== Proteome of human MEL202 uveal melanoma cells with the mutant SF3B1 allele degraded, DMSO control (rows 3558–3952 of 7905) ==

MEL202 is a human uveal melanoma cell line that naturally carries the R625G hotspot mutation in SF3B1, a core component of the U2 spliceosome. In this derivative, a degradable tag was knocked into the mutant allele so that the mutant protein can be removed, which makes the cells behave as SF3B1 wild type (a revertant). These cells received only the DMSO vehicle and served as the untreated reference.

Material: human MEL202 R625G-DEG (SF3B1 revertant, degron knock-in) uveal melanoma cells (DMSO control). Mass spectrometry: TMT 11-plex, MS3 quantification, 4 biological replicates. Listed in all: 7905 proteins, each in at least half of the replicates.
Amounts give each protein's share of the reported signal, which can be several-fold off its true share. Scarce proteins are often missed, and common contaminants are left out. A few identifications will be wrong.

STARD7 [Q9NQZ5]: 66 ppm; RPUSD2 [Q8IZ73]: 66 ppm; SLC30A9 [Q6PML9]: 66 ppm; GPALPP1 [Q8IXQ4]: 66 ppm; GPATCH1 [Q9BRR8]: 65 ppm; ALG8 [Q9BVK2]: 65 ppm; CEP97 [Q8IW35]: 65 ppm; MAPK8 [P45983]: 65 ppm; PMVK [Q15126]: 65 ppm; TBC1D24 [Q9ULP9]: 65 ppm; CCDC88C [Q9P219]: 65 ppm; SLC25A1 [P53007]: 65 ppm; CHST14 [Q8NCH0]: 65 ppm; COPZ1 [P61923]: 65 ppm; PRRC1 [Q96M27]: 65 ppm; IGBP1 [P78318]: 65 ppm; CCNA2 [P20248]: 65 ppm; TAOK2 [Q9UL54]: 65 ppm; HBS1L [Q9Y450]: 65 ppm; SEPTIN8 [Q92599]: 65 ppm; BECN1 [Q14457]: 65 ppm; PEX19 [P40855]: 65 ppm; C8orf33 [Q9H7E9]: 65 ppm; CKAP2 [Q8WWK9]: 65 ppm; DCTN3 [O75935]: 65 ppm.
FNBP1L [Q5T0N5]: 65 ppm; VPS39 [Q96JC1]: 65 ppm; KCTD3 [Q9Y597]: 65 ppm; SCARB1 [Q8WTV0]: 65 ppm; SIL1 [Q9H173]: 65 ppm; CD36 [P16671]: 65 ppm; RFC2 [P35250]: 65 ppm; REEP4 [Q9H6H4]: 65 ppm; CDC45 [O75419]: 65 ppm; ORC5 [O43913]: 65 ppm; ZC3HAV1L [Q96H79]: 65 ppm; SLC25A19 [Q9HC21]: 65 ppm; RNPS1 [Q15287]: 65 ppm; ATP6AP1 [Q15904]: 65 ppm; BRAP [Q7Z569]: 64 ppm; SF3B4 [Q15427]: 64 ppm; COA7 [Q96BR5]: 64 ppm; GNB4 [Q9HAV0]: 64 ppm; PLD3 [Q8IV08]: 64 ppm; ARRB1 [P49407]: 64 ppm; RRM2B [Q7LG56]: 64 ppm; MRPL49 [Q13405]: 64 ppm; NDUFA8 [P51970]: 64 ppm; PLA2G15 [Q8NCC3]: 64 ppm; SFXN3 [Q9BWM7]: 64 ppm.
CEP112 [Q8N8E3]: 64 ppm; DLC1 [Q96QB1]: 64 ppm; SEC11C [Q9BY50]: 64 ppm; GFPT2 [O94808]: 64 ppm; VPS8 [Q8N3P4]: 64 ppm; TIMELESS [Q9UNS1]: 64 ppm; MRPS2 [Q9Y399]: 64 ppm; USP13 [Q92995]: 64 ppm; CEP350 [Q5VT06]: 64 ppm; RPF2 [Q9H7B2]: 64 ppm; DCAF16 [Q9NXF7]: 64 ppm; COA1 [Q9GZY4]: 64 ppm; RTN4IP1 [Q8WWV3]: 64 ppm; CNOT2 [Q9NZN8]: 64 ppm; CHID1 [Q9BWS9]: 64 ppm; RPA2 [P15927]: 64 ppm; SMARCD2 [Q92925]: 64 ppm; BUD23 [O43709]: 64 ppm; CYB5B [O43169]: 64 ppm; SSR4 [P51571]: 63 ppm; SLC33A1 [O00400]: 63 ppm; PHF5A [Q7RTV0]: 63 ppm; TTC17 [Q96AE7]: 63 ppm; GORASP2 [Q9H8Y8]: 63 ppm; CIC [Q96RK0]: 63 ppm.
MED28 [Q9H204]: 63 ppm; TRIM27 [P14373]: 63 ppm; GGA2 [Q9UJY4]: 63 ppm; TAF4 [O00268]: 63 ppm; ITSN1 [Q15811]: 63 ppm; ERICH1 [Q86X53]: 63 ppm; USP19 [O94966]: 63 ppm; CCDC167 [Q9P0B6]: 63 ppm; IFIT5 [Q13325]: 63 ppm; DCAF7 [P61962]: 63 ppm; GMPPB [Q9Y5P6]: 63 ppm; ATP6V1F [Q16864]: 63 ppm; AP2S1 [P53680]: 63 ppm; BAX [Q07812]: 63 ppm; PACS1 [Q6VY07]: 63 ppm; SP100 [P23497]: 63 ppm; TMEM131 [Q92545]: 63 ppm; PLS1 [Q14651]: 63 ppm; POLD3 [Q15054]: 63 ppm; SEC61A1 [P61619]: 63 ppm; AAGAB [Q6PD74]: 63 ppm; NECAP1 [Q8NC96]: 63 ppm; ERMP1 [Q7Z2K6]: 63 ppm; PPP4C [P60510]: 63 ppm; L3MBTL4 [Q8NA19]: 62 ppm.
PDZRN3 [Q9UPQ7]: 62 ppm; VARS2 [Q5ST30]: 62 ppm; LSM4 [Q9Y4Z0]: 62 ppm; ZNF451 [Q9Y4E5]: 62 ppm; CCS [O14618]: 62 ppm; RBPJ [Q06330]: 62 ppm; SF3B6 [Q9Y3B4]: 62 ppm; STK38 [Q15208]: 62 ppm; SYNRG [Q9UMZ2]: 62 ppm; POLR3C [Q9BUI4]: 62 ppm; RCL1 [Q9Y2P8]: 62 ppm; SBF1 [O95248]: 62 ppm; GMFB [P60983]: 62 ppm; SLC1A4 [P43007]: 62 ppm; KCTD15 [Q96SI1]: 62 ppm; PHYH [O14832]: 62 ppm; IGF2BP2 [Q9Y6M1]: 62 ppm; TBC1D22A [Q8WUA7]: 62 ppm; MRM3 [Q9HC36]: 62 ppm; WDR77 [Q9BQA1]: 62 ppm; PDE3A [Q14432]: 62 ppm; MAP4K4 [O95819]: 62 ppm; CHKB [Q9Y259]: 62 ppm; RSL24D1 [Q9UHA3]: 62 ppm; MIS12 [Q9H081]: 62 ppm.
DAPK3 [O43293]: 62 ppm; JMJD1C [Q15652]: 62 ppm; PREPL [Q4J6C6]: 62 ppm; SRSF7 [Q16629]: 62 ppm; CENPU [Q71F23]: 62 ppm; NUP43 [Q8NFH3]: 62 ppm; PEAK1 [Q9H792]: 62 ppm; TOMM22 [Q9NS69]: 62 ppm; TOM1L2 [Q6ZVM7]: 62 ppm; NDUFA12 [Q9UI09]: 62 ppm; MORF4L2 [Q15014]: 62 ppm; COL6A2 [P12110]: 62 ppm; POLR2L [P62875]: 62 ppm; PHACTR4 [Q8IZ21]: 62 ppm; RUFY2 [Q8WXA3]: 62 ppm; TRAPPC4 [Q9Y296]: 62 ppm; MTX1 [Q13505]: 62 ppm; FUNDC2 [Q9BWH2]: 62 ppm; MTMR9 [Q96QG7]: 61 ppm; RABL3 [Q5HYI8]: 61 ppm; ACP1 [P24666]: 61 ppm; NT5DC2 [Q9H857]: 61 ppm; ARRB2 [P32121]: 61 ppm; UBR3 [Q6ZT12]: 61 ppm; ANKRD11 [Q6UB99]: 61 ppm.
IDH3G [P51553]: 61 ppm; ERI3 [O43414]: 61 ppm; RAB13 [P51153]: 61 ppm; FEM1B [Q9UK73]: 61 ppm; MRPL54 [Q6P161]: 61 ppm; GRAMD4 [Q6IC98]: 61 ppm; KIF22 [Q14807]: 61 ppm; NUB1 [Q9Y5A7]: 61 ppm; SIRT5 [Q9NXA8]: 61 ppm; UFSP2 [Q9NUQ7]: 61 ppm; FAH [P16930]: 61 ppm; SIRT1 [Q96EB6]: 61 ppm; B3GAT3 [O94766]: 61 ppm; KBTBD2 [Q8IY47]: 61 ppm; TJAP1 [Q5JTD0]: 61 ppm; PTDSS2 [Q9BVG9]: 61 ppm; SETD1A [O15047]: 61 ppm; TACC2 [O95359]: 61 ppm; DHPS [P49366]: 60 ppm; MCAT [Q8IVS2]: 60 ppm; SNIP1 [Q8TAD8]: 60 ppm; CSRP1 [P21291]: 60 ppm; ALDH4A1 [P30038]: 60 ppm; AGPAT5 [Q9NUQ2]: 60 ppm; RPL22L1 [Q6P5R6]: 60 ppm.
QTRT2 [Q9H974]: 60 ppm; NCBP2 [P52298]: 60 ppm; NUTF2 [P61970]: 60 ppm; TMED8 [Q6PL24]: 60 ppm; RAD54B [Q9Y620]: 60 ppm; NT5C [Q8TCD5]: 60 ppm; MARCHF5 [Q9NX47]: 60 ppm; VMP1 [Q96GC9]: 60 ppm; SRP19 [P09132]: 60 ppm; COL6A1 [P12109]: 60 ppm; ENOSF1 [Q7L5Y1]: 60 ppm; UBE2G1 [P62253]: 60 ppm; CDH19 [Q9H159]: 60 ppm; ENTPD1 [P49961]: 60 ppm; DIP2C [Q9Y2E4]: 60 ppm; NMRAL1 [Q9HBL8]: 60 ppm; AIF1L [Q9BQI0]: 60 ppm; DNAJC16 [Q9Y2G8]: 60 ppm; TRIR [Q9BQ61]: 60 ppm; TRAPPC3 [O43617]: 60 ppm; KDM1B [Q8NB78]: 60 ppm; PCLAF [Q15004]: 60 ppm; BBX [Q8WY36]: 60 ppm; SLC9A1 [P19634]: 60 ppm; INTS10 [Q9NVR2]: 60 ppm.
KDM5B [Q9UGL1]: 60 ppm; TMEM63B [Q5T3F8]: 60 ppm; SLC39A7 [Q92504]: 60 ppm; ERCC4 [Q92889]: 60 ppm; TFCP2 [Q12800]: 60 ppm; COMMD4 [Q9H0A8]: 60 ppm; ALG1 [Q9BT22]: 60 ppm; FBXO7 [Q9Y3I1]: 60 ppm; ZWILCH [Q9H900]: 60 ppm; LYRM7 [Q5U5X0]: 60 ppm; ARAF [P10398]: 60 ppm; LAMP2 [P13473]: 60 ppm; QRSL1 [Q9H0R6]: 60 ppm; RAB22A [Q9UL26]: 60 ppm; FOCAD [Q5VW36]: 60 ppm; ECT2 [Q9H8V3]: 60 ppm; TIPRL [O75663]: 60 ppm; TYW1 [Q9NV66]: 60 ppm; SPC25 [Q9HBM1]: 60 ppm; ZFPL1 [O95159]: 59 ppm; C18orf32 [Q8TCD1]: 59 ppm; CHEK2 [O96017]: 59 ppm; LXN [Q9BS40]: 59 ppm; FMN1 [Q68DA7]: 59 ppm; MVD [P53602]: 59 ppm.
INIP [Q9NRY2]: 59 ppm; MAN1B1 [Q9UKM7]: 59 ppm; PIN4 [Q9Y237]: 59 ppm; TXN2 [Q99757]: 59 ppm; RAB5IF [Q9BUV8]: 59 ppm; KDSR [Q06136]: 59 ppm; PLP1 [P60201]: 59 ppm; SARG [Q9BW04]: 59 ppm; CDS2 [O95674]: 59 ppm; RRAGB [Q5VZM2]: 59 ppm; PPIG [Q13427]: 59 ppm; DAGLB [Q8NCG7]: 59 ppm; RGS10 [O43665]: 59 ppm; AKT3 [Q9Y243]: 59 ppm; TONSL [Q96HA7]: 59 ppm; ZWINT [O95229]: 59 ppm; SPECC1 [Q5M775]: 59 ppm; NPM3 [O75607]: 59 ppm; DPY19L1 [Q2PZI1]: 59 ppm; GNPAT [O15228]: 59 ppm; HGH1 [Q9BTY7]: 59 ppm; GOLT1B [Q9Y3E0]: 59 ppm; FHOD1 [Q9Y613]: 59 ppm; NUDT3 [O95989]: 59 ppm; ARHGAP21 [Q5T5U3]: 59 ppm.
RCC1L [Q96I51]: 59 ppm; AURKA [O14965]: 59 ppm; LENG8 [Q96PV6]: 59 ppm; BAG4 [O95429]: 59 ppm; MTMR10 [Q9NXD2]: 58 ppm; ARSL [P51690]: 58 ppm; LCLAT1 [Q6UWP7]: 58 ppm; CTSZ [Q9UBR2]: 58 ppm; RNASEH2B [Q5TBB1]: 58 ppm; GSDMD [P57764]: 58 ppm; IMP3 [Q9NV31]: 58 ppm; GTPBP6 [O43824]: 58 ppm; DHX40 [Q8IX18]: 58 ppm; CHMP1A [Q9HD42]: 58 ppm; METTL14 [Q9HCE5]: 58 ppm; HAUS5 [O94927]: 58 ppm; TBC1D23 [Q9NUY8]: 58 ppm; PPM1F [P49593]: 58 ppm; SEMA6A [Q9H2E6]: 58 ppm; COX6A1 [P12074]: 58 ppm; IWS1 [Q96ST2]: 58 ppm; EPHA2 [P29317]: 58 ppm; STX8 [Q9UNK0]: 58 ppm; VPS51 [Q9UID3]: 58 ppm; MYG1 [Q9HB07]: 58 ppm.
RIOK2 [Q9BVS4]: 58 ppm; COX20 [Q5RI15]: 58 ppm; TMEM120A [Q9BXJ8]: 58 ppm; ABHD6 [Q9BV23]: 58 ppm; TMEM192 [Q8IY95]: 58 ppm; RANBP9 [Q96S59]: 58 ppm; FBLN1 [P23142]: 58 ppm; ATP2C1 [P98194]: 58 ppm; CSTF2 [P33240]: 58 ppm; COMT [P21964]: 58 ppm; MARK2 [Q7KZI7]: 58 ppm; DHRS4 [Q9BTZ2]: 58 ppm; A0A1W2PP11 (Presenilin-associated rhomboid-like protein, mitochondrial): 58 ppm; SFXN1 [Q9H9B4]: 58 ppm; UNC119B [A6NIH7]: 58 ppm; RP2 [O75695]: 58 ppm; MIDEAS [Q6PJG2]: 58 ppm; ACTR10 [Q9NZ32]: 58 ppm; TMEM230 [Q96A57]: 58 ppm; EIF2B4 [Q9UI10]: 58 ppm; SNX17 [Q15036]: 57 ppm; FAM98A [Q8NCA5]: 57 ppm; CC2D1B [Q5T0F9]: 57 ppm; ESCO2 [Q56NI9]: 57 ppm; HAUS4 [Q9H6D7]: 57 ppm.
CEP55 [Q53EZ4]: 57 ppm; SYF2 [O95926]: 57 ppm; NUMB [P49757]: 57 ppm; GDAP1 [Q8TB36]: 57 ppm; COX19 [Q49B96]: 57 ppm; CD81 [P60033]: 57 ppm; PRIM2 [P49643]: 57 ppm; ACAA1 [P09110]: 57 ppm; LZTS1 [Q9Y250]: 57 ppm; PTPRZ1 [P23471]: 57 ppm; C2orf49 [Q9BVC5]: 57 ppm; ERCC1 [P07992]: 57 ppm; PAK4 [O96013]: 57 ppm; TOP3B [O95985]: 57 ppm; STRN [O43815]: 57 ppm; AAK1 [Q2M2I8]: 57 ppm; DSN1 [Q9H410]: 57 ppm; NFATC2IP [Q8NCF5]: 57 ppm; CBX8 [Q9HC52]: 57 ppm; ETS1 [P14921]: 57 ppm; MTNAP1 [Q9BSJ5]: 57 ppm; SMYD5 [Q6GMV2]: 57 ppm; TOP3A [Q13472]: 57 ppm; MCFD2 [Q8NI22]: 57 ppm; WDR41 [Q9HAD4]: 57 ppm.
TRIM21 [P19474]: 57 ppm; BCL7A [Q4VC05]: 57 ppm; YRDC [Q86U90]: 57 ppm; GRK2 [P25098]: 57 ppm; NCOA6 [Q14686]: 57 ppm; ARF5 [P84085]: 57 ppm; TMEM70 [Q9BUB7]: 57 ppm; PTDSS1 [P48651]: 56 ppm; LIG4 [P49917]: 56 ppm; SLC25A4 [P12235]: 56 ppm; GOSR1 [O95249]: 56 ppm; SECISBP2 [Q96T21]: 56 ppm; ACTR8 [Q9H981]: 56 ppm; FDX2 [Q6P4F2]: 56 ppm; MBLAC2 [Q68D91]: 56 ppm; BCL10 [O95999]: 56 ppm; MRPS18A [Q9NVS2]: 56 ppm; ZMYND11 [Q15326]: 56 ppm; SMAP [O00193]: 56 ppm; MEGF9 [Q9H1U4]: 56 ppm; HERC5 [Q9UII4]: 56 ppm; MRS2 [Q9HD23]: 56 ppm; NCBP3 [Q53F19]: 56 ppm; NARF [Q9UHQ1]: 56 ppm; MYO19 [Q96H55]: 56 ppm.
PWP1 [Q13610]: 56 ppm; FNTA [P49354]: 56 ppm; NBEAL1 [Q6ZS30]: 56 ppm; SMIM26 [A0A096LP01]: 56 ppm; PFDN1 [O60925]: 56 ppm; UQCC2 [Q9BRT2]: 56 ppm; DUSP12 [Q9UNI6]: 56 ppm; CYP20A1 [Q6UW02]: 56 ppm; CLNS1A [P54105]: 56 ppm; CIAO2B [Q9Y3D0]: 56 ppm; ANAPC4 [Q9UJX5]: 56 ppm; SMAD5 [Q99717]: 56 ppm; PARG [Q86W56]: 56 ppm; SLC39A14 [Q15043]: 56 ppm; NEU1 [Q99519]: 56 ppm; ASNSD1 [Q9NWL6]: 56 ppm; POU2F1 [P14859]: 56 ppm; ZNF609 [O15014]: 56 ppm; METTL5 [Q9NRN9]: 56 ppm; NFKB1 [P19838]: 56 ppm; METTL8 [Q9H825]: 56 ppm; KCTD12 [Q96CX2]: 55 ppm; H1-4 [P10412]: 55 ppm; DNTTIP1 [Q9H147]: 55 ppm; SNX18 [Q96RF0]: 55 ppm.
POM121C [A8CG34]: 55 ppm; ATP7A [Q04656]: 55 ppm; HABP4 [Q5JVS0]: 55 ppm; SIN3B [O75182]: 55 ppm; HAUS1 [Q96CS2]: 55 ppm; ZCCHC3 [Q9NUD5]: 55 ppm; CSTF1 [Q05048]: 55 ppm; SCAMP3 [O14828]: 55 ppm; NSUN4 [Q96CB9]: 55 ppm; TBCC [Q15814]: 55 ppm; RAB33A [Q14088]: 55 ppm; COQ8A [Q8NI60]: 55 ppm; HSDL1 [Q3SXM5]: 55 ppm; TMEM68 [Q96MH6]: 55 ppm; COA3 [Q9Y2R0]: 55 ppm; NDUFC1 [O43677]: 55 ppm; EHBP1 [Q8NDI1]: 55 ppm; CDK5RAP1 [Q96SZ6]: 55 ppm; COQ9 [O75208]: 55 ppm; COMMD10 [Q9Y6G5]: 55 ppm.